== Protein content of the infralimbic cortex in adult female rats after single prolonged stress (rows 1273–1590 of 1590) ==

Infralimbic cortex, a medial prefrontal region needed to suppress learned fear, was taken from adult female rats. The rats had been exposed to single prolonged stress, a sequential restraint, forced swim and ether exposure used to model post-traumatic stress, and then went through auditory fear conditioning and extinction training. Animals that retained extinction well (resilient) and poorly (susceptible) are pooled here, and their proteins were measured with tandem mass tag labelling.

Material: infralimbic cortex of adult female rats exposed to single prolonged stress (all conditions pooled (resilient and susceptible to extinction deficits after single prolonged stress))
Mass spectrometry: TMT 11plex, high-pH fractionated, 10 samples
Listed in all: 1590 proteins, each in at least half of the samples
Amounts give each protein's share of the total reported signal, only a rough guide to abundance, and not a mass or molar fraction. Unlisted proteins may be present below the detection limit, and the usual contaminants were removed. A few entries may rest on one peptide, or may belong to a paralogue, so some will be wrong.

1273. Msh5 – MutS protein homolog 5 [Q6MG62]	55 ppm
1274. Lztfl1 – Leucine zipper transcription factor-like protein 1 [Q562C6]	55 ppm
1275. Strap – Serine-threonine kinase receptor-associated protein [Q5XIG8]	55 ppm
1276. Lrpap1 – Alpha-2-macroglobulin receptor-associated protein [Q99068]	55 ppm
1277. Gpt – Alanine aminotransferase 1 [P25409]	55 ppm
1278. Mesd – LRP chaperone MESD [Q5U2R7]	55 ppm
1279. Recql5 – ATP-dependent DNA helicase Q5 [D4ACP5]	55 ppm
1280. Prkcd – Protein kinase C delta type [P09215]	54 ppm
1281. Csrp1 – Cysteine and glycine-rich protein 1 [P47875]	54 ppm
1282. Fkbp8 – Peptidyl-prolyl cis-trans isomerase FKBP8 [Q3B7U9]	54 ppm
1283. Cttnbp2 – Cortactin-binding protein 2 [Q2IBD4]	54 ppm
1284. Dnajc3 – DnaJ homolog subfamily C member 3 [Q9R0T3]	54 ppm
1285. Vps50 – Syndetin [F1LSG8]	54 ppm
1286. Hsd17b12 – Very-long-chain 3-oxoacyl-CoA reductase [Q6P7R8]	53 ppm
1287. Fdps – Farnesyl pyrophosphate synthase [P05369]	53 ppm
1288. Sacm1l – Phosphatidylinositol-3-phosphatase SAC1 [Q9ES21]	53 ppm
1289. Them4 – Acyl-coenzyme A thioesterase THEM4 [Q566R0]	53 ppm
1290. Naxd – ATP-dependent (S)-NAD(P)H-hydrate dehydratase [D4AAT7]	53 ppm
1291. Agrn – Agrin [P25304]	52 ppm
1292. Fyn – Tyrosine-protein kinase Fyn [Q62844]	52 ppm
1293. Cspg5 – Chondroitin sulfate proteoglycan 5 [Q9ERQ6]	52 ppm
1294. Abcb7 – Iron-sulfur clusters transporter ABCB7, mitochondrial [Q704E8]	51 ppm
1295. Prpf19 – Pre-mRNA-processing factor 19 [Q9JMJ4]	51 ppm
1296. Ak2 – Adenylate kinase 2, mitochondrial [P29410]	51 ppm
1297. Nap1l1 – Nucleosome assembly protein 1-like 1 [Q9Z2G8]	51 ppm
1298. Gabrg2 – Gamma-aminobutyric acid receptor subunit gamma-2 [P18508]	50 ppm
1299. Csnk1g1 – Casein kinase I isoform gamma-1 [Q62761]	50 ppm
1300. Col1a2 – Collagen alpha-2(I) chain [P02466]	50 ppm
1301. Tph2 – Tryptophan 5-hydroxylase 2 [Q8CGU9]	50 ppm
1302. Nt5c2 – Cytosolic purine 5'-nucleotidase [D3ZMY7]	50 ppm
1303. Mtor – Serine/threonine-protein kinase mTOR [P42346]	49 ppm
1304. Prxl2b – Prostamide/prostaglandin F synthase [D3ZVR7]	49 ppm
1305. Wasl – Actin nucleation-promoting factor WASL [O08816]	49 ppm
1306. Ralgapb – Ral GTPase-activating protein subunit beta [P86410]	49 ppm
1307. Ppm1h – Protein phosphatase 1H [Q5M821]	49 ppm
1308. Creld1 – Protein disulfide isomerase Creld1 [Q4V7F2]	49 ppm
1309. Appl2 – DCC-interacting protein 13-beta [B4F779]	49 ppm
1310. Gpc1 – Glypican-1 [P35053]	49 ppm
1311. Gmpr – GMP reductase 1 [Q9Z244]	49 ppm
1312. Abhd16a – Phosphatidylserine lipase ABHD16A [Q6MG55]	48 ppm
1313. Nae1 – NEDD8-activating enzyme E1 regulatory subunit [Q9Z1A5]	48 ppm
1314. Agfg1 – Arf-GAP domain and FG repeat-containing protein 1 [Q4KLH5]	48 ppm
1315. Rpl27a – Large ribosomal subunit protein uL15 [P18445]	48 ppm
1316. Psip1 – PC4 and SFRS1-interacting protein [Q812D1]	48 ppm
1317. Gak – Cyclin-G-associated kinase [P97874]	48 ppm
1318. Vipas39 – Spermatogenesis-defective protein 39 homolog [Q5PQN6]	47 ppm
1319. Cops8 – COP9 signalosome complex subunit 8 [Q6P4Z9]	47 ppm
1320. Rcan1 – Calcipressin-1 [Q6IN33]	47 ppm
1321. Pdp1 – [Pyruvate dehydrogenase [acetyl-transferring]]-phosphatase 1, mitochondrial [O88483]	47 ppm
1322. Nlgn2 – Neuroligin-2 [Q62888]	47 ppm
1323. Sh3kbp1 – SH3 domain-containing kinase-binding protein 1 [Q925Q9]	47 ppm
1324. Cmas – N-acylneuraminate cytidylyltransferase [P69060]	47 ppm
1325. Rpl37a – Large ribosomal subunit protein eL43 [P61515]	47 ppm
1326. Ufc1 – Ubiquitin-fold modifier-conjugating enzyme 1 [Q6BBI8]	47 ppm
1327. Selenow – Selenoprotein W [P63301]	46 ppm
1328. Tmem11 – Transmembrane protein 11, mitochondrial [B0BN86]	46 ppm
1329. Acap2 – Arf-GAP with coiled-coil, ANK repeat and PH domain-containing protein 2 [Q5FVC7]	46 ppm
1330. Anp32b – Acidic leucine-rich nuclear phosphoprotein 32 family member B [Q9EST6]	46 ppm
1331. Gabbr1 – Gamma-aminobutyric acid type B receptor subunit 1 [Q9Z0U4]	46 ppm
1332. Set – Protein SET [Q63945]	46 ppm
1333. Ctnnd2 – Catenin delta-2 [O35116]	45 ppm
1334. Rab12 – Ras-related protein Rab-12 [P35284]	45 ppm
1335. Cavin1 – Caveolae-associated protein 1 [P85125]	45 ppm
1336. Ppm1f – Protein phosphatase 1F [Q9WVR7]	45 ppm
1337. Mt-atp8 – ATP synthase F(0) complex subunit 8 [P11608]	45 ppm
1338. Gstm2 – Glutathione S-transferase Mu 2 [P08010]	44 ppm
1339. Itpr1 – Inositol 1,4,5-trisphosphate-gated calcium channel ITPR1 [P29994]	44 ppm
1340. Gng7 – Guanine nucleotide-binding protein G(I)/G(S)/G(O) subunit gamma-7 [P43425]	44 ppm
1341. Nudt2 – Bis(5'-nucleosyl)-tetraphosphatase [asymmetrical] [Q6PEC0]	44 ppm
1342. Mvk – Mevalonate kinase [P17256]	44 ppm
1343. Copg1 – Coatomer subunit gamma-1 [Q4AEF8]	44 ppm
1344. Serpinh1 – Serpin H1 [P29457]	43 ppm
1345. Lamp1 – Lysosome-associated membrane glycoprotein 1 [P14562]	43 ppm
1346. Fdxr – NADPH:adrenodoxin oxidoreductase, mitochondrial [P56522]	43 ppm
1347. Fhl1 – Four and a half LIM domains protein 1 [Q9WUH4]	43 ppm
1348. Gfm1 – Elongation factor G, mitochondrial [Q07803]	42 ppm
1349. Exoc7 – Exocyst complex component 7 [O54922]	42 ppm
1350. Acadm – Medium-chain specific acyl-CoA dehydrogenase, mitochondrial [P08503]	42 ppm
1351. Decr1 – 2,4-dienoyl-CoA reductase [(3E)-enoyl-CoA-producing], mitochondrial [Q64591]	42 ppm
1352. Rab15 – Ras-related protein Rab-15 [P35289]	41 ppm
1353. Puf60 – Poly(U)-binding-splicing factor PUF60 [Q9WV25]	41 ppm
1354. Cat – Catalase [P04762]	41 ppm
1355. Vps52 – Vacuolar protein sorting-associated protein 52 homolog [O55166]	41 ppm
1356. Exoc4 – Exocyst complex component 4 [Q62824]	41 ppm
1357. Pgap1 – GPI inositol-deacylase [Q765A7]	41 ppm
1358. Ptbp1 – Polypyrimidine tract-binding protein 1 [Q00438]	41 ppm
1359. Rbfox2 – RNA binding protein fox-1 homolog 2 [A1A5R1]	41 ppm
1360. Ptgr2 – Prostaglandin reductase 2 [Q5BK81]	41 ppm
1361. Lypla1 – Acyl-protein thioesterase 1 [P70470]	40 ppm
1362. Epn2 – Epsin-2 [Q9Z1Z3]	40 ppm
1363. Gorasp2 – Golgi reassembly-stacking protein 2 [Q9R064]	40 ppm
1364. Camkk1 – Calcium/calmodulin-dependent protein kinase kinase 1 [P97756]	40 ppm
1365. Kif5b – Kinesin-1 heavy chain [Q2PQA9]	40 ppm
1366. Fam98a – Protein FAM98A [Q5FWT1]	39 ppm
1367. Wipi2 – WD repeat domain phosphoinositide-interacting protein 2 [Q6AY57]	39 ppm
1368. Eci2 – Enoyl-CoA delta isomerase 2 [Q5XIC0]	39 ppm
1369. Pank4 – 4'-phosphopantetheine phosphatase [Q923S8]	39 ppm
1370. Gripap1 – GRIP1-associated protein 1 [Q9JHZ4]	39 ppm
1371. Serbp1 – SERPINE1 mRNA-binding protein 1 [Q6AXS5]	39 ppm
1372. Uba3 – NEDD8-activating enzyme E1 catalytic subunit [Q99MI7]	39 ppm
1373. Dad1 – Dolichyl-diphosphooligosaccharide--protein glycosyltransferase subunit DAD1 [P61805]	39 ppm
1374. Scfd1 – Sec1 family domain-containing protein 1 [Q62991]	39 ppm
1375. Pcsk1n – ProSAAS [Q9QXU9]	38 ppm
1376. Rabggtb – Geranylgeranyl transferase type-2 subunit beta [Q08603]	38 ppm
1377. Akt3 – RAC-gamma serine/threonine-protein kinase [Q63484]	38 ppm
1378. Ppip5k1 – Inositol hexakisphosphate and diphosphoinositol-pentakisphosphate kinase 1 [P0C644]	38 ppm
1379. Prkar1b – cAMP-dependent protein kinase type I-beta regulatory subunit [P81377]	38 ppm
1380. Ddah2 – Putative hydrolase DDAH2 [Q6MG60]	38 ppm
1381. Rbbp7 – Histone-binding protein RBBP7 [Q71UF4]	38 ppm
1382. Aacs – Acetoacetyl-CoA synthetase [Q9JMI1]	38 ppm
1383. Pnpo – Pyridoxine-5'-phosphate oxidase [O88794]	38 ppm
1384. Usp10 – Ubiquitin carboxyl-terminal hydrolase 10 [Q3KR59]	38 ppm
1385. Thtpa – Thiamine-triphosphatase [Q8CGV7]	38 ppm
1386. Acsl3 – Fatty acid CoA ligase Acsl3 [Q63151]	37 ppm
1387. Gabbr2 – Gamma-aminobutyric acid type B receptor subunit 2 [O88871]	37 ppm
1388. App – Amyloid-beta precursor protein [P08592]	37 ppm
1389. Psd – PH and SEC7 domain-containing protein 1 [Q9ESQ7]	37 ppm
1390. Lcmt1 – Leucine carboxyl methyltransferase 1 [Q6P4Z6]	37 ppm
1391. Ntrk2 – BDNF/NT-3 growth factors receptor [Q63604]	37 ppm
1392. Camsap2 – Calmodulin-regulated spectrin-associated protein 2 [D4AEC2]	37 ppm
1393. Qars1 – Glutamine--tRNA ligase [Q66H61]	37 ppm
1394. Tars2 – Threonine--tRNA ligase, mitochondrial [Q68FW7]	37 ppm
1395. Csnk2b – Casein kinase II subunit beta [P67874]	36 ppm
1396. Stx6 – Syntaxin-6 [Q63635]	36 ppm
1397. Pip4k2a – Phosphatidylinositol 5-phosphate 4-kinase type-2 alpha [Q9R0I8]	36 ppm
1398. GLTP – Glycolipid transfer protein [B0BNM9]	36 ppm
1399. Tbrg4 – FAST kinase domain-containing protein 4 [Q5M9G9]	36 ppm
1400. Snph – Syntaphilin [B5DF41]	36 ppm
1401. Lrrtm1 – Leucine-rich repeat transmembrane neuronal protein 1 [D4A6D8]	36 ppm
1402. Vapb – Vesicle-associated membrane protein-associated protein B [Q9Z269]	36 ppm
1403. Kcnip4 – Kv channel-interacting protein 4 [Q99MG9]	36 ppm
1404. Rab27b – Ras-related protein Rab-27B [Q99P74]	36 ppm
1405. Arglu1 – Arginine and glutamate-rich protein 1 [Q5BJT0]	36 ppm
1406. Dlgap1 – Disks large-associated protein 1 [P97836]	35 ppm
1407. Ciapin1 – Anamorsin [Q5XID1]	35 ppm
1408. Clpb – Mitochondrial disaggregase [Q9WTT2]	35 ppm
1409. Asl – Argininosuccinate lyase [P20673]	35 ppm
1410. Skic8 – Superkiller complex protein 8 [Q4V7A0]	35 ppm
1411. Usp46 – Ubiquitin carboxyl-terminal hydrolase 46 [F1M625]	35 ppm
1412. Hmgcl – Hydroxymethylglutaryl-CoA lyase, mitochondrial [P97519]	35 ppm
1413. Tbce – Tubulin-specific chaperone E [Q5FVQ9]	35 ppm
1414. Ptpn23 – Tyrosine-protein phosphatase non-receptor type 23 [O88902]	35 ppm
1415. Abcd3 – ATP-binding cassette sub-family D member 3 [P16970]	34 ppm
1416. Tomm20 – Mitochondrial import receptor subunit TOM20 homolog [Q62760]	34 ppm
1417. Maip1 – m-AAA protease-interacting protein 1, mitochondrial [Q6AY04]	34 ppm
1418. Eml2 – Echinoderm microtubule-associated protein-like 2 [Q6P6T4]	34 ppm
1419. Hexb – Beta-hexosaminidase subunit beta [Q6AXR4]	34 ppm
1420. Fnbp1 – Formin-binding protein 1 [Q8R511]	34 ppm
1421. Scamp1 – Secretory carrier-associated membrane protein 1 [P56603]	34 ppm
1422. Srsf6 – Serine/arginine-rich splicing factor 6 [G3V6S8]	33 ppm
1423. Msrb2 – Methionine-R-sulfoxide reductase B2, mitochondrial [Q4FZX5]	33 ppm
1424. Shank3 – SH3 and multiple ankyrin repeat domains protein 3 [Q9JLU4]	33 ppm
1425. Rps28 – Small ribosomal subunit protein eS28 [P62859]	33 ppm
1426. Shfl – Shiftless antiviral inhibitor of ribosomal frameshifting protein homolog [Q5RJN4]	33 ppm
1427. Raf1 – RAF proto-oncogene serine/threonine-protein kinase [P11345]	33 ppm
1428. Eif3h – Eukaryotic translation initiation factor 3 subunit H [Q6P9U8]	33 ppm
1429. Fam162a – Protein FAM162A [Q4QQV3]	33 ppm
1430. Dync1i2 – Cytoplasmic dynein 1 intermediate chain 2 [Q62871]	33 ppm
1431. Th – Tyrosine 3-monooxygenase [P04177]	33 ppm
1432. Copg2 – Coatomer subunit gamma-2 [D4ABY2]	32 ppm
1433. Ampd2 – AMP deaminase 2 [Q02356]	32 ppm
1434. Thrap3 – Thyroid hormone receptor-associated protein 3 [Q5M7V8]	32 ppm
1435. Ryr2 – Ryanodine receptor 2 [B0LPN4]	32 ppm
1436. Bag5 – BAG family molecular chaperone regulator 5 [Q5QJC9]	32 ppm
1437. Nsmf – NMDA receptor synaptonuclear signaling and neuronal migration factor [Q9EPI6]	32 ppm
1438. Rasa3 – Ras GTPase-activating protein 3 [Q9QYJ2]	32 ppm
1439. Ube2d1 – Ubiquitin-conjugating enzyme E2 D1 [D3ZDK2]	31 ppm
1440. Sec13 – Protein SEC13 homolog [Q5XFW8]	31 ppm
1441. Ppm1a – Protein phosphatase 1A [P20650]	31 ppm
1442. Ccdc22 – Coiled-coil domain-containing protein 22 [P86182]	31 ppm
1443. Fmr1 – Fragile X messenger ribonucleoprotein 1 [Q80WE1]	31 ppm
1444. Rab8b – Ras-related protein Rab-8B [P70550]	31 ppm
1445. Emc2 – ER membrane protein complex subunit 2 [B0BNG0]	31 ppm
1446. Gucy1a1 – Guanylate cyclase soluble subunit alpha-1 [P19686]	31 ppm
1447. Eif6 – Eukaryotic translation initiation factor 6 [Q3KRD8]	30 ppm
1448. Tagln2 – Transgelin-2 [Q5XFX0]	30 ppm
1449. Gba2 – Non-lysosomal glucosylceramidase [Q5M868]	30 ppm
1450. Ggt7 – Glutathione hydrolase 7 [Q99MZ4]	30 ppm
1451. Bcas1 – Breast carcinoma-amplified sequence 1 homolog [Q3ZB98]	30 ppm
1452. Bcat2 – Branched-chain-amino-acid aminotransferase, mitochondrial [O35854]	29 ppm
1453. Cyb5b – Cytochrome b5 type B [P04166]	29 ppm
1454. Cald1 – Non-muscle caldesmon [Q62736]	29 ppm
1455. Btbd8 – BTB/POZ domain-containing protein 8 [D4A0X3]	29 ppm
1456. Ptpn9 – Tyrosine-protein phosphatase non-receptor type 9 [Q641Z2]	29 ppm
1457. Tmed7 – Transmembrane emp24 domain-containing protein 7 [D3ZTX0]	29 ppm
1458. Eif3j – Eukaryotic translation initiation factor 3 subunit J [A0JPM9]	28 ppm
1459. Crkl – Crk-like protein [Q5U2U2]	28 ppm
1460. Afdn – Afadin [O35889]	28 ppm
1461. Csnk1a1 – Casein kinase I isoform alpha [P97633]	28 ppm
1462. Twf1 – Twinfilin-1 [Q5RJR2]	28 ppm
1463. Lamb2 – Laminin subunit beta-2 [P15800]	28 ppm
1464. Gabrb3 – Gamma-aminobutyric acid receptor subunit beta-3 [P63079]	28 ppm
1465. Gclm – Glutamate--cysteine ligase regulatory subunit [P48508]	27 ppm
1466. Usp11 – Ubiquitin carboxyl-terminal hydrolase 11 [Q5D006]	27 ppm
1467. Tmed9 – Transmembrane emp24 domain-containing protein 9 [Q5I0E7]	27 ppm
1468. Nrxn3 – Neurexin-3 [Q07310]	27 ppm
1469. Slc25a46 – Mitochondrial outer membrane protein SLC25A46 [Q5EB62]	27 ppm
1470. Cygb – Cytoglobin [Q921A4]	27 ppm
1471. Rpl37 – Large ribosomal subunit protein eL37 [P61928]	26 ppm
1472. Ric8a – Chaperone Ric-8A [Q80ZG1]	26 ppm
1473. Hspa1a – Heat shock 70 kDa protein 1A [P0DMW0]	26 ppm
1474. Sdhd – Succinate dehydrogenase [ubiquinone] cytochrome b small subunit, mitochondrial [Q6PCT8]	26 ppm
1475. Coro7 – Coronin-7 [O35828]	26 ppm
1476. Cit – Citron rho-interacting kinase [E9PSL7]	26 ppm
1477. Spr – Sepiapterin reductase [P18297]	26 ppm
1478. Trpv2 – Transient receptor potential cation channel subfamily V member 2 [Q9WUD2]	26 ppm
1479. Ica1 – Islet cell autoantigen 1 [Q63054]	26 ppm
1480. Dgkz – Diacylglycerol kinase zeta [O08560]	26 ppm
1481. Mrpl11 – Large ribosomal subunit protein uL11m [Q5XIE3]	26 ppm
1482. Prdx4 – Peroxiredoxin-4 [Q9Z0V5]	25 ppm
1483. Spryd4 – SPRY domain-containing protein 4 [Q4FZT8]	25 ppm
1484. Ppm1b – Protein phosphatase 1B [P35815]	24 ppm
1485. Dcxr – L-xylulose reductase [Q920P0]	24 ppm
1486. Ttc19 – Tetratricopeptide repeat protein 19, mitochondrial [D4A6D7]	24 ppm
1487. Slc24a2 – Sodium/potassium/calcium exchanger 2 [O54701]	24 ppm
1488. Lnpep – Leucyl-cystinyl aminopeptidase [P97629]	24 ppm
1489. Rap1a – Ras-related protein Rap-1A [P62836]	24 ppm
1490. Ccdc51 – Mitochondrial potassium channel [Q5PPN7]	24 ppm
1491. Pde1c – Dual specificity calcium/calmodulin-dependent 3',5'-cyclic nucleotide phosphodiesterase 1C [Q63421]	23 ppm
1492. Acbd6 – Acyl-CoA-binding domain-containing protein 6 [Q5RJK8]	23 ppm
1493. Mccc1 – Methylcrotonoyl-CoA carboxylase subunit alpha, mitochondrial [Q5I0C3]	23 ppm
1494. Nit1 – Deaminated glutathione amidase [Q7TQ94]	23 ppm
1495. Dlgap2 – Disks large-associated protein 2 [P97837]	23 ppm
1496. Isoc1 – Isochorismatase domain-containing protein 1 [Q6I7R3]	23 ppm
1497. Snrnp200 – U5 small nuclear ribonucleoprotein 200 kDa helicase [F1LNJ2]	23 ppm
1498. Lypla2 – Acyl-protein thioesterase 2 [Q9QYL8]	23 ppm
1499. Arfgap3 – ADP-ribosylation factor GTPase-activating protein 3 [Q4KLN7]	23 ppm
1500. Nucks1 – Nuclear ubiquitous casein and cyclin-dependent kinase substrate 1 [Q9EPJ0]	22 ppm
1501. Htt – Huntingtin [P51111]	22 ppm
1502. Unc13a – Protein unc-13 homolog A [Q62768]	22 ppm
1503. Anxa1 – Annexin A1 [P07150]	22 ppm
1504. Trappc4 – Trafficking protein particle complex subunit 4 [Q69BT7]	22 ppm
1505. Cpt2 – Carnitine O-palmitoyltransferase 2, mitochondrial [P18886]	22 ppm
1506. Tpd52l2 – Tumor protein D54 [Q6PCT3]	22 ppm
1507. Cnr1 – Cannabinoid receptor 1 [P20272]	22 ppm
1508. Atg3 – Ubiquitin-like-conjugating enzyme ATG3 [Q6AZ50]	21 ppm
1509. Hmga1 – High mobility group protein HMG-I/HMG-Y [Q8K585]	21 ppm
1510. Gipc1 – PDZ domain-containing protein GIPC1 [Q9Z254]	21 ppm
1511. Nf1 – Neurofibromin [P97526]	21 ppm
1512. Dhrs7b – Dehydrogenase/reductase SDR family member 7B [Q5RJY4]	21 ppm
1513. Czib – CXXC motif containing zinc binding protein [Q498R7]	21 ppm
1514. Clip1 – CAP-Gly domain-containing linker protein 1 [Q9JK25]	21 ppm
1515. Ptpn5 – Tyrosine-protein phosphatase non-receptor type 5 [P35234]	20 ppm
1516. Hmox2 – Heme oxygenase 2 [P23711]	20 ppm
1517. Akr1b7 – Aldo-keto reductase family 1 member B7 [Q5RJP0]	20 ppm
1518. Mtmr6 – Phosphatidylinositol-3,5-bisphosphate 3-phosphatase MTMR6 [A0A0G2JXT6]	20 ppm
1519. Pycr2 – Pyrroline-5-carboxylate reductase 2 [Q6AY23]	20 ppm
1520. Myo1d – Unconventional myosin-Id [Q63357]	20 ppm
1521. Pdcd10 – Programmed cell death protein 10 [Q6NX65]	20 ppm
1522. Dnajc10 – DnaJ homolog subfamily C member 10 [Q498R3]	20 ppm
1523. Txnrd2 – Thioredoxin reductase 2, mitochondrial [Q9Z0J5]	20 ppm
1524. Gpr37l1 – G-protein coupled receptor 37-like 1 [Q9QYC5]	19 ppm
1525. Hmgn2 – Non-histone chromosomal protein HMG-17 [P18437]	19 ppm
1526. Mark1 – Serine/threonine-protein kinase MARK1 [O08678]	19 ppm
1527. Iqsec3 – IQ motif and SEC7 domain-containing protein 3 [Q76M68]	19 ppm
1528. Galm – Galactose mutarotase [Q66HG4]	19 ppm
1529. Surf1 – Surfeit locus protein 1 [Q9QXU2]	19 ppm
1530. Nit2 – Omega-amidase NIT2 [Q497B0]	18 ppm
1531. Dlgap4 – Disks large-associated protein 4 [P97839]	18 ppm
1532. Mt-atp6 – ATP synthase F(0) complex subunit a [P05504]	17 ppm
1533. Sel1l – Protein sel-1 homolog 1 [Q80Z70]	17 ppm
1534. Nrxn2 – Neurexin-2 [Q63374]	17 ppm
1535. Cog6 – Conserved oligomeric Golgi complex subunit 6 [Q68FP9]	17 ppm
1536. Gmppa – Mannose-1-phosphate guanylyltransferase regulatory subunit alpha [Q5XIC1]	17 ppm
1537. Pmpca – Mitochondrial-processing peptidase subunit alpha [P20069]	17 ppm
1538. Psmd9 – 26S proteasome non-ATPase regulatory subunit 9 [Q9WTV5]	17 ppm
1539. Ctps2 – CTP synthase 2 [Q5U2N0]	17 ppm
1540. Nell2 – Protein kinase C-binding protein NELL2 [Q62918]	16 ppm
1541. Atad1 – Outer mitochondrial transmembrane helix translocase [Q505J9]	16 ppm
1542. Cav1 – Caveolin-1 [P41350]	16 ppm
1543. Necab2 – N-terminal EF-hand calcium-binding protein 2 [F1LQY6]	16 ppm
1544. Slc15a2 – Solute carrier family 15 member 2 [Q63424]	16 ppm
1545. Edf1 – Endothelial differentiation-related factor 1 [P69736]	16 ppm
1546. Coq6 – Ubiquinone biosynthesis monooxygenase COQ6, mitochondrial [Q68FU7]	16 ppm
1547. Llgl1 – Lethal(2) giant larvae protein homolog 1 [Q8K4K5]	15 ppm
1548. Hspb1 – Heat shock protein beta-1 [P42930]	15 ppm
1549. Trim3 – Tripartite motif-containing protein 3 [O70277]	15 ppm
1550. Trim9 – E3 ubiquitin-protein ligase TRIM9 [Q91ZY8]	15 ppm
1551. Exoc6 – Exocyst complex component 6 [O54923]	15 ppm
1552. Evl – Ena/VASP-like protein [O08719]	15 ppm
1553. Metap2 – Methionine aminopeptidase 2 [P38062]	14 ppm
1554. Caprin1 – Caprin-1 [Q5M9G3]	14 ppm
1555. Cacnb3 – Voltage-dependent L-type calcium channel subunit beta-3 [P54287]	13 ppm
1556. Gpcpd1 – Glycerophosphocholine phosphodiesterase GPCPD1 [Q80VJ4]	13 ppm
1557. Vac14 – Protein VAC14 homolog [Q80W92]	13 ppm
1558. Limd2 – LIM domain-containing protein 2 [Q4KM31]	12 ppm
1559. Tiprl – TIP41-like protein [A2VCX1]	12 ppm
1560. Dab2ip – Disabled homolog 2-interacting protein [Q6P730]	12 ppm
1561. Cd99l2 – CD99 antigen-like protein 2 [Q8R1R5]	12 ppm
1562. Nup155 – Nuclear pore complex protein Nup155 [P37199]	12 ppm
1563. Ufl1 – E3 UFM1-protein ligase 1 [B2GV24]	11 ppm
1564. Lrrc73 – Leucine-rich repeat-containing protein 73 [Q587K4]	11 ppm
1565. Ddc – Aromatic-L-amino-acid decarboxylase [P14173]	11 ppm
1566. Tmem126a – Transmembrane protein 126A [Q5HZA9]	11 ppm
1567. Prkaa1 – 5'-AMP-activated protein kinase catalytic subunit alpha-1 [P54645]	10 ppm
1568. Emc8 – ER membrane protein complex subunit 8 [Q5FVL2]	10 ppm
1569. Fnbp1l – Formin-binding protein 1-like [Q2HWF0]	9.6 ppm
1570. Atat1 – Alpha-tubulin N-acetyltransferase 1 [Q6MG11]	9.6 ppm
1571. Prrt2 – Proline-rich transmembrane protein 2 [D3ZFB6]	9.5 ppm
1572. Ralgapa1 – Ral GTPase-activating protein subunit alpha-1 [O55007]	8.5 ppm
1573. Dek – Protein DEK [Q6AXS3]	8.1 ppm
1574. Impdh2 – Inosine-5'-monophosphate dehydrogenase 2 [E9PU28]	8.1 ppm
1575. Igsf21 – Immunoglobulin superfamily member 21 [M0RAS4]	7.8 ppm
1576. Tmem132a – Transmembrane protein 132A [Q80WF4]	7.7 ppm
1577. Mlec – Malectin [Q5FVQ4]	7 ppm
1578. Cdk5rap3 – CDK5 regulatory subunit-associated protein 3 [Q9JLH7]	7 ppm
1579. Ampd3 – AMP deaminase 3 [O09178]	6.9 ppm
1580. Myadm – Myeloid-associated differentiation marker [Q6VBQ5]	6.4 ppm
1581. Cdv3 – Protein CDV3 homolog [Q5XIM5]	6.4 ppm
1582. Tpr – Nucleoprotein TPR [F1MA98]	4.8 ppm
1583. Cacng8 – Voltage-dependent calcium channel gamma-8 subunit [Q8VHW5]	4.1 ppm
1584. Grin2b – Glutamate receptor ionotropic, NMDA 2B [Q00960]	4 ppm
1585. Rcn2 – Reticulocalbin-2 [Q62703]	3.9 ppm
1586. Gyg1 – Glycogenin-1 [O08730]	3.5 ppm, detected in 8 of 10
1587. Tjp1 – Tight junction protein ZO-1 [A0A0G2K2P5]	3.4 ppm
1588. Pllp – Plasmolipin [P47987]	3.2 ppm
1589. Pmpcb – Mitochondrial-processing peptidase subunit beta [Q03346]	3.1 ppm
1590. Timm10 – Mitochondrial import inner membrane translocase subunit Tim10 [P62074]	2.8 ppm